Proteome of uninduced RH-1 human Ewing sarcoma cells carrying an inducible EWSR1-FLI1 shRNA [1-253 of 5075]

RH-1 is a human cell line first described as rhabdomyosarcoma but later shown to carry the EWSR1-FLI1 fusion of Ewing sarcoma. Here it bears a doxycycline-inducible shRNA against the fusion. Untreated cells, which still express the fusion, were profiled.

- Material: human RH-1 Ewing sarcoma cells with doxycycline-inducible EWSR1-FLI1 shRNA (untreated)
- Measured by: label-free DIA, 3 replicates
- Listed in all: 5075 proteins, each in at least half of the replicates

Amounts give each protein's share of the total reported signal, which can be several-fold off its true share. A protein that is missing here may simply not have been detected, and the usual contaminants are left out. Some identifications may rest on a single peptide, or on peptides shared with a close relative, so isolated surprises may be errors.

| rank | gene | accession | protein | amount (ppm) |
| --- | --- | --- | --- | --- |
| 1 | GAPDH | P04406 | Glyceraldehyde-3-phosphate dehydrogenase | 22000 |
| 2 | HSPA8 | P11142 | Heat shock cognate 71 kDa protein | 15000 |
| 3 | H4C1 | P62805 | Histone H4 | 14000 |
| 4 | EEF2 | P13639 | Elongation factor 2 | 12000 |
| 5 | HSPD1 | P10809 | 60 kDa heat shock protein, mitochondrial | 12000 |
| 6 | UBA1 | P22314 | Ubiquitin-like modifier-activating enzyme 1 | 11000 |
| 7 | ENO1 | P06733 | Alpha-enolase | 9200 |
| 8 | PKM | P14618 | Pyruvate kinase PKM | 9200 |
| 9 | GPI | P06744 | Glucose-6-phosphate isomerase | 8900 |
| 10 | ACTBL2 | Q562R1 | Beta-actin-like protein 2 | 7500 |
| 11 | FLNA | P21333 | Filamin-A | 7200 |
| 12 | HSP90AB1 | P08238 | Heat shock protein HSP 90-beta | 6500 |
| 13 | VCP | P55072 | Transitional endoplasmic reticulum ATPase | 6200 |
| 14 | ALDOA | P04075 | Fructose-bisphosphate aldolase A | 5700 |
| 15 | DPYSL2 | Q16555 | Dihydropyrimidinase-related protein 2 | 5400 |
| 16 | HNRNPK | P61978 | Heterogeneous nuclear ribonucleoprotein K | 5300 |
| 17 | PGK1 | P00558 | Phosphoglycerate kinase 1 | 5200 |
| 18 | HNRNPA2B1 | P22626 | Heterogeneous nuclear ribonucleoproteins A2/B1 | 5200 |
| 19 | ATP5F1B | P06576 | ATP synthase F(1) complex subunit beta, mitochondrial | 5100 |
| 20 | HNRNPU | Q00839 | Heterogeneous nuclear ribonucleoprotein U | 5100 |
| 21 | CES1 | P23141 | Liver carboxylesterase 1 | 4700 |
| 22 | LDHB | P07195 | L-lactate dehydrogenase B chain | 4400 |
| 23 | HSP90B1 | P14625 | Endoplasmin | 4300 |
| 24 | EEF1G | P26641 | Elongation factor 1-gamma | 4200 |
| 25 | HSPA5 | P11021 | Endoplasmic reticulum chaperone BiP | 4100 |
| 26 | HSP90AA1 | P07900 | Heat shock protein HSP 90-alpha | 4100 |
| 27 | PRKDC | P78527 | DNA-dependent protein kinase catalytic subunit | 4100 |
| 28 | ACTN4 | O43707 | Alpha-actinin-4 | 3900 |
| 29 | FASN | P49327 | Fatty acid synthase | 3800 |
| 30 | NPM1 | P06748 | Nucleophosmin | 3800 |
| 31 | LDHA | P00338 | L-lactate dehydrogenase A chain | 3800 |
| 32 | CLTC | Q00610 | Clathrin heavy chain 1 | 3800 |
| 33 | TUBB | P07437 | Tubulin beta chain | 3700 |
| 34 | ATP5F1A | P25705 | ATP synthase F(1) complex subunit alpha, mitochondrial | 3600 |
| 35 | NONO | Q15233 | Non-POU domain-containing octamer-binding protein | 3600 |
| 36 | NCL | P19338 | Nucleolin | 3500 |
| 37 | DHX9 | Q08211 | ATP-dependent RNA helicase A | 3400 |
| 38 | HUWE1 | Q7Z6Z7 | E3 ubiquitin-protein ligase HUWE1 | 3400 |
| 39 | YWHAE | P62258 | 14-3-3 protein epsilon | 3400 |
| 40 | LRPPRC | P42704 | Leucine-rich PPR motif-containing protein, mitochondrial | 3400 |
| 41 | YBX1 | P67809 | Y-box-binding protein 1 | 3300 |
| 42 | HSPA9 | P38646 | Stress-70 protein, mitochondrial | 3300 |
| 43 | HNRNPL | P14866 | Heterogeneous nuclear ribonucleoprotein L | 3100 |
| 44 | TRAP1 | Q12931 | Heat shock protein 75 kDa, mitochondrial | 3100 |
| 45 | HNRNPM | P52272 | Heterogeneous nuclear ribonucleoprotein M | 3100 |
| 46 | GSTP1 | P09211 | Glutathione S-transferase P | 3000 |
| 47 | CCT8 | P50990 | T-complex protein 1 subunit theta | 2900 |
| 48 | PIK3AP1 | Q6ZUJ8 | Phosphoinositide 3-kinase adapter protein 1 | 2900 |
| 49 | SRP68 | Q9UHB9 | Signal recognition particle subunit SRP68 | 2800 |
| 50 | RPSA | P08865 | Small ribosomal subunit protein uS2 | 2800 |
| 51 | RPS3 | P23396 | Small ribosomal subunit protein uS3 | 2800 |
| 52 | RPL4 | P36578 | Large ribosomal subunit protein uL4 | 2700 |
| 53 | MDH2 | P40926 | Malate dehydrogenase, mitochondrial | 2700 |
| 54 | H1-5 | P16401 | Histone H1.5 | 2700 |
| 55 | EXOC1 | Q9NV70 | Exocyst complex component 1 | 2700 |
| 56 | XRCC6 | P12956 | X-ray repair cross-complementing protein 6 | 2600 |
| 57 | XRCC5 | P13010 | X-ray repair cross-complementing protein 5 | 2600 |
| 58 | FKBP4 | Q02790 | Peptidyl-prolyl cis-trans isomerase FKBP4 | 2600 |
| 59 | MYH9 | P35579 | Myosin-9 | 2600 |
| 60 | SEPTIN10 | Q9P0V9 | Septin-10 | 2600 |
| 61 | HSPA4 | P34932 | Heat shock 70 kDa protein 4 | 2600 |
| 62 | RACK1 | P63244 | Small ribosomal subunit protein RACK1 | 2500 |
| 63 | RAN | P62826 | GTP-binding nuclear protein Ran | 2500 |
| 64 | AHCY | P23526 | Adenosylhomocysteinase | 2500 |
| 65 | CALR | P27797 | Calreticulin | 2400 |
| 66 | TPI1 | P60174 | Triosephosphate isomerase | 2400 |
| 67 | RPS8 | P62241 | Small ribosomal subunit protein eS8 | 2400 |
| 68 | DDX21 | Q9NR30 | Nucleolar RNA helicase 2 | 2400 |
| 69 | TCP1 | P17987 | T-complex protein 1 subunit alpha | 2400 |
| 70 | PCBP1 | Q15365 | Poly(rC)-binding protein 1 | 2300 |
| 71 | SNRNP200 | O75643 | U5 small nuclear ribonucleoprotein 200 kDa helicase | 2300 |
| 72 | QARS1 | P47897 | Glutamine--tRNA ligase | 2300 |
| 73 | RPL3 | P39023 | Large ribosomal subunit protein uL3 | 2300 |
| 74 | CCT2 | P78371 | T-complex protein 1 subunit beta | 2200 |
| 75 | EIF4A1 | P60842 | Eukaryotic initiation factor 4A-I | 2200 |
| 76 | CCT4 | P50991 | T-complex protein 1 subunit delta | 2200 |
| 77 | PTBP1 | P26599 | Polypyrimidine tract-binding protein 1 | 2200 |
| 78 | ALDH1A1 | P00352 | Aldehyde dehydrogenase 1A1 | 2200 |
| 79 | DYNC1H1 | Q14204 | Cytoplasmic dynein 1 heavy chain 1 | 2200 |
| 80 | KPNB1 | Q14974 | Importin subunit beta-1 | 2100 |
| 81 | RPL7A | P62424 | Large ribosomal subunit protein eL8 | 2100 |
| 82 | ABCF1 | Q8NE71 | ATP-binding cassette sub-family F member 1 | 2100 |
| 83 | VIM | P08670 | Vimentin | 2100 |
| 84 | SND1 | Q7KZF4 | Staphylococcal nuclease domain-containing protein 1 | 2100 |
| 85 | CCT7 | Q99832 | T-complex protein 1 subunit eta | 2100 |
| 86 | TKT | P29401 | Transketolase | 2100 |
| 87 | ILF3 | Q12906 | Interleukin enhancer-binding factor 3 | 2100 |
| 88 | RPL9 | P32969 | Large ribosomal subunit protein uL6 | 2100 |
| 89 | TUBB1 | Q9H4B7 | Tubulin beta-1 chain | 2000 |
| 90 | RPL7 | P18124 | Large ribosomal subunit protein uL30 | 2000 |
| 91 | CCT3 | P49368 | T-complex protein 1 subunit gamma | 2000 |
| 92 | CD2BP2 | O95400 | CD2 antigen cytoplasmic tail-binding protein 2 | 2000 |
| 93 | TRIM28 | Q13263 | Transcription intermediary factor 1-beta | 2000 |
| 94 | CSE1L | P55060 | Exportin-2 | 1900 |
| 95 | SFPQ | P23246 | Splicing factor, proline- and glutamine-rich | 1900 |
| 96 | PDIA3 | P30101 | Protein disulfide-isomerase A3 | 1900 |
| 97 | TLN1 | Q9Y490 | Talin-1 | 1900 |
| 98 | RPS2 | P15880 | Small ribosomal subunit protein uS5 | 1800 |
| 99 | PRDX6 | P30041 | Peroxiredoxin-6 | 1800 |
| 100 | SPTA1 | P02549 | Spectrin alpha chain, erythrocytic 1 | 1800 |
| 101 | LCP1 | P13796 | Plastin-2 | 1700 |
| 102 | RPL6 | Q02878 | Large ribosomal subunit protein eL6 | 1700 |
| 103 | RNF213 | Q63HN8 | E3 ubiquitin-protein ligase RNF213 | 1700 |
| 104 | PPIA | P62937 | Peptidyl-prolyl cis-trans isomerase A | 1700 |
| 105 | RPS3A | P61247 | Small ribosomal subunit protein eS1 | 1700 |
| 106 | HSPH1 | Q92598 | Heat shock protein 105 kDa | 1700 |
| 107 | CANX | P27824 | Calnexin | 1700 |
| 108 | PCBP2 | Q15366 | Poly(rC)-binding protein 2 | 1700 |
| 109 | SERBP1 | Q8NC51 | SERPINE1 mRNA-binding protein 1 | 1600 |
| 110 | YWHAZ | P63104 | 14-3-3 protein zeta/delta | 1600 |
| 111 | ATIC | P31939 | Bifunctional purine biosynthesis protein ATIC | 1600 |
| 112 | PRPF8 | Q6P2Q9 | Pre-mRNA-processing-splicing factor 8 | 1600 |
| 113 | PHGDH | O43175 | D-3-phosphoglycerate dehydrogenase | 1600 |
| 114 | CCT5 | P48643 | T-complex protein 1 subunit epsilon | 1600 |
| 115 | EEF1D | P29692 | Elongation factor 1-delta | 1600 |
| 116 | EPRS1 | P07814 | Bifunctional glutamate/proline--tRNA ligase | 1500 |
| 117 | PA2G4 | Q9UQ80 | Proliferation-associated protein 2G4 | 1500 |
| 118 | GANAB | Q14697 | Neutral alpha-glucosidase AB | 1500 |
| 119 | DPYSL5 | Q9BPU6 | Dihydropyrimidinase-related protein 5 | 1500 |
| 120 | MATR3 | P43243 | Matrin-3 | 1500 |
| 121 | ANXA1 | P04083 | Annexin A1 | 1500 |
| 122 | EEF1A2 | Q05639 | Elongation factor 1-alpha 2 | 1500 |
| 123 | DNAH8 | Q96JB1 | Dynein axonemal heavy chain 8 | 1500 |
| 124 | BIN1 | O00499 | Myc box-dependent-interacting protein 1 | 1500 |
| 125 | STIP1 | P31948 | Stress-induced-phosphoprotein 1 | 1500 |
| 126 | ACLY | P53396 | ATP-citrate synthase | 1500 |
| 127 | HSPA4L | O95757 | Heat shock 70 kDa protein 4L | 1500 |
| 128 | HNRNPC | P07910 | Heterogeneous nuclear ribonucleoproteins C1/C2 | 1500 |
| 129 | PRDX1 | Q06830 | Peroxiredoxin-1 | 1400 |
| 130 | IPO5 | O00410 | Importin-5 | 1400 |
| 131 | CS | O75390 | Citrate synthase, mitochondrial | 1400 |
| 132 | LTA4H | P09960 | Leukotriene A-4 hydrolase | 1400 |
| 133 | VDAC1 | P21796 | Non-selective voltage-gated ion channel VDAC1 | 1400 |
| 134 | RPS14 | P62263 | Small ribosomal subunit protein uS11 | 1400 |
| 135 | EPB41L2 | O43491 | Band 4.1-like protein 2 | 1400 |
| 136 | RPL5 | P46777 | Large ribosomal subunit protein uL18 | 1400 |
| 137 | PDIA4 | P13667 | Protein disulfide-isomerase A4 | 1400 |
| 138 | MSN | P26038 | Moesin | 1400 |
| 139 | LMNB1 | P20700 | Lamin-B1 | 1400 |
| 140 | POTEI | P0CG38 | POTE ankyrin domain family member I | 1400 |
| 141 | RPS4X | P62701 | Small ribosomal subunit protein eS4, X isoform | 1300 |
| 142 | RPS18 | P62269 | Small ribosomal subunit protein uS13 | 1300 |
| 143 | PFN1 | P07737 | Profilin-1 | 1300 |
| 144 | EIF3B | P55884 | Eukaryotic translation initiation factor 3 subunit B | 1300 |
| 145 | RPL23 | P62829 | Large ribosomal subunit protein uL14 | 1300 |
| 146 | CAND1 | Q86VP6 | Cullin-associated NEDD8-dissociated protein 1 | 1300 |
| 147 | RPL13 | P26373 | Large ribosomal subunit protein eL13 | 1300 |
| 148 | MCM3 | P25205 | DNA replication licensing factor MCM3 | 1300 |
| 149 | RPL12 | P30050 | Large ribosomal subunit protein uL11 | 1300 |
| 150 | RPL18 | Q07020 | Large ribosomal subunit protein eL18 | 1300 |
| 151 | PARP1 | P09874 | Poly [ADP-ribose] polymerase 1 | 1300 |
| 152 | PGD | P52209 | 6-phosphogluconate dehydrogenase, decarboxylating | 1300 |
| 153 | MINPP1 | Q9UNW1 | Multiple inositol polyphosphate phosphatase 1 | 1300 |
| 154 | MCM2 | P49736 | DNA replication licensing factor MCM2 | 1200 |
| 155 | DHX15 | O43143 | ATP-dependent RNA helicase DHX15 | 1200 |
| 156 | DDX5 | P17844 | Probable ATP-dependent RNA helicase DDX5 | 1200 |
| 157 | METAP2 | P50579 | Methionine aminopeptidase 2 | 1200 |
| 158 | RPS15 | P62841 | Small ribosomal subunit protein uS19 | 1200 |
| 159 | PLEC | Q15149 | Plectin | 1200 |
| 160 | ANXA6 | P08133 | Annexin A6 | 1200 |
| 161 | IGF2BP1 | Q9NZI8 | Insulin-like growth factor 2 mRNA-binding protein 1 | 1200 |
| 162 | RPL8 | P62917 | Large ribosomal subunit protein uL2 | 1200 |
| 163 | FH | P07954 | Fumarate hydratase, mitochondrial | 1200 |
| 164 | RPS17 | P08708 | Small ribosomal subunit protein eS17 | 1200 |
| 165 | RPS6 | P62753 | Small ribosomal subunit protein eS6 | 1200 |
| 166 | GTF2I | P78347 | General transcription factor II-I | 1200 |
| 167 | MED14 | O60244 | Mediator of RNA polymerase II transcription subunit 14 | 1200 |
| 168 | SSB | P05455 | Lupus La protein | 1200 |
| 169 | DARS1 | P14868 | Aspartate--tRNA ligase, cytoplasmic | 1200 |
| 170 | XPO1 | O14980 | Exportin-1 | 1200 |
| 171 | PHB2 | Q99623 | Prohibitin-2 | 1200 |
| 172 | MCM5 | P33992 | DNA replication licensing factor MCM5 | 1200 |
| 173 | FAM98B | Q52LJ0 | Protein FAM98B | 1200 |
| 174 | PTGES3 | Q15185 | Prostaglandin E synthase 3 | 1100 |
| 175 | HNRNPD | Q14103 | Heterogeneous nuclear ribonucleoprotein D0 | 1100 |
| 176 | MCM7 | P33993 | DNA replication licensing factor MCM7 | 1100 |
| 177 | EIF3A | Q14152 | Eukaryotic translation initiation factor 3 subunit A | 1100 |
| 178 | NAP1L1 | P55209 | Nucleosome assembly protein 1-like 1 | 1100 |
| 179 | PAICS | P22234 | Bifunctional phosphoribosylaminoimidazole carboxylase/phosphoribosylaminoimidazole succinocarboxamide synthetase | 1100 |
| 180 | RPS19 | P39019 | Small ribosomal subunit protein eS19 | 1100 |
| 181 | RPS7 | P62081 | Small ribosomal subunit protein eS7 | 1100 |
| 182 | NASP | P49321 | Nuclear autoantigenic sperm protein | 1100 |
| 183 | RPS13 | P62277 | Small ribosomal subunit protein uS15 | 1100 |
| 184 | ILF2 | Q12905 | Interleukin enhancer-binding factor 2 | 1100 |
| 185 | HDLBP | Q00341 | Vigilin | 1100 |
| 186 | IARS1 | P41252 | Isoleucine--tRNA ligase, cytoplasmic | 1100 |
| 187 | EIF5B | O60841 | Eukaryotic translation initiation factor 5B | 1100 |
| 188 | CCT6A | P40227 | T-complex protein 1 subunit zeta | 1100 |
| 189 | RPL30 | P62888 | Large ribosomal subunit protein eL30 | 1100 |
| 190 | GART | P22102 | Trifunctional purine biosynthetic protein adenosine-3 | 1100 |
| 191 | YWHAB | P31946 | 14-3-3 protein beta/alpha | 1000 |
| 192 | SHMT2 | P34897 | Serine hydroxymethyltransferase, mitochondrial | 1000 |
| 193 | RPL23A | P62750 | Large ribosomal subunit protein uL23 | 1000 |
| 194 | CKB | P12277 | Creatine kinase B-type | 1000 |
| 195 | EIF4G1 | Q04637 | Eukaryotic translation initiation factor 4 gamma 1 | 1000 |
| 196 | RPL22 | P35268 | Large ribosomal subunit protein eL22 | 1000 |
| 197 | CAD | P27708 | Multifunctional protein CAD | 1000 |
| 198 | GFPT1 | Q06210 | Glutamine--fructose-6-phosphate aminotransferase [isomerizing] 1 | 1000 |
| 199 | PHB1 | P35232 | Prohibitin 1 | 1000 |
| 200 | CFL1 | P23528 | Cofilin-1 | 1000 |
| 201 | PGAM1 | P18669 | Phosphoglycerate mutase 1 | 1000 |
| 202 | RPS5 | P46782 | Small ribosomal subunit protein uS7 | 1000 |
| 203 | EXOSC3 | Q9NQT5 | Exosome complex component RRP40 | 1000 |
| 204 | MCM4 | P33991 | DNA replication licensing factor MCM4 | 1000 |
| 205 | MAPRE1 | Q15691 | Microtubule-associated protein RP/EB family member 1 | 1000 |
| 206 | TUFM | P49411 | Elongation factor Tu, mitochondrial | 1000 |
| 207 | RPL14 | P50914 | Large ribosomal subunit protein eL14 | 1000 |
| 208 | HNRNPR | O43390 | Heterogeneous nuclear ribonucleoprotein R | 1000 |
| 209 | SYNCRIP | O60506 | Heterogeneous nuclear ribonucleoprotein Q | 1000 |
| 210 | GMPS | P49915 | GMP synthase [glutamine-hydrolyzing] | 970 |
| 211 | TBL3 | Q12788 | Transducin beta-like protein 3 | 960 |
| 212 | RPN1 | P04843 | Dolichyl-diphosphooligosaccharide--protein glycosyltransferase subunit 1 | 960 |
| 213 | P4HB | P07237 | Protein disulfide-isomerase | 960 |
| 214 | NUDC | Q9Y266 | Nuclear migration protein nudC | 960 |
| 215 | MCM6 | Q14566 | DNA replication licensing factor MCM6 | 960 |
| 216 | SF3B3 | Q15393 | Splicing factor 3B subunit 3 | 950 |
| 217 | RNGTT | O60942 | mRNA-capping enzyme | 950 |
| 218 | LARS1 | Q9P2J5 | Leucine--tRNA ligase, cytoplasmic | 950 |
| 219 | RPL27 | P61353 | Large ribosomal subunit protein eL27 | 940 |
| 220 | HNRNPA1 | P09651 | Heterogeneous nuclear ribonucleoprotein A1 | 940 |
| 221 | MAT2A | P31153 | S-adenosylmethionine synthase isoform type-2 | 930 |
| 222 | VARS1 | P26640 | Valine--tRNA ligase | 910 |
| 223 | UBA2 | Q9UBT2 | SUMO-activating enzyme subunit 2 | 900 |
| 224 | IQGAP1 | P46940 | Ras GTPase-activating-like protein IQGAP1 | 890 |
| 225 | YARS1 | P54577 | Tyrosine--tRNA ligase, cytoplasmic | 880 |
| 226 | SF3B1 | O75533 | Splicing factor 3B subunit 1 | 880 |
| 227 | RPL27A | P46776 | Large ribosomal subunit protein uL15 | 880 |
| 228 | YWHAQ | P27348 | 14-3-3 protein theta | 880 |
| 229 | PDIA6 | Q15084 | Protein disulfide-isomerase A6 | 870 |
| 230 | RPL15 | P61313 | Large ribosomal subunit protein eL15 | 870 |
| 231 | TBCB | Q99426 | Tubulin-folding cofactor B | 860 |
| 232 | MTHFD1 | P11586 | C-1-tetrahydrofolate synthase, cytoplasmic | 860 |
| 233 | SRSF1 | Q07955 | Serine/arginine-rich splicing factor 1 | 860 |
| 234 | RPS16 | P62249 | Small ribosomal subunit protein uS9 | 850 |
| 235 | PRKCSH | P14314 | Glucosidase 2 subunit beta | 850 |
| 236 | SPTAN1 | Q13813 | Spectrin alpha chain, non-erythrocytic 1 | 850 |
| 237 | SPTBN1 | Q01082 | Spectrin beta chain, non-erythrocytic 1 | 850 |
| 238 | USP5 | P45974 | Ubiquitin carboxyl-terminal hydrolase 5 | 840 |
| 239 | VPS13A | Q96RL7 | Intermembrane lipid transfer protein VPS13A | 840 |
| 240 | DDX6 | P26196 | Probable ATP-dependent RNA helicase DDX6 | 830 |
| 241 | TUBA1C | Q9BQE3 | Tubulin alpha-1C chain | 820 |
| 242 | RPS15A | P62244 | Small ribosomal subunit protein uS8 | 820 |
| 243 | GTF3C4 | Q9UKN8 | General transcription factor 3C polypeptide 4 | 820 |
| 244 | ECH1 | Q13011 | Delta(3,5)-Delta(2,4)-dienoyl-CoA isomerase, mitochondrial | 820 |
| 245 | RPS9 | P46781 | Small ribosomal subunit protein uS4 | 820 |
| 246 | MARS1 | P56192 | Methionine--tRNA ligase, cytoplasmic | 820 |
| 247 | TRIM4 | Q9C037 | E3 ubiquitin-protein ligase TRIM4 | 810 |
| 248 | HSP90AB4P | Q58FF6 | Putative heat shock protein HSP 90-beta 4 | 810 |
| 249 | RPL11 | P62913 | Large ribosomal subunit protein uL5 | 800 |
| 250 | HSD17B10 | Q99714 | 3-hydroxyacyl-CoA dehydrogenase type-2 | 800 |
| 251 | EFTUD2 | Q15029 | 116 kDa U5 small nuclear ribonucleoprotein component | 800 |
| 252 | HNRNPH1 | P31943 | Heterogeneous nuclear ribonucleoprotein H | 790 |
| 253 | RPL31 | P62899 | Large ribosomal subunit protein eL31 | 790 |

Glycolytic enzymes and chaperones are prominent. The liver-type carboxylesterase CES1 and the mitochondrial RNA-binding protein LRPPRC are also among the most abundant proteins.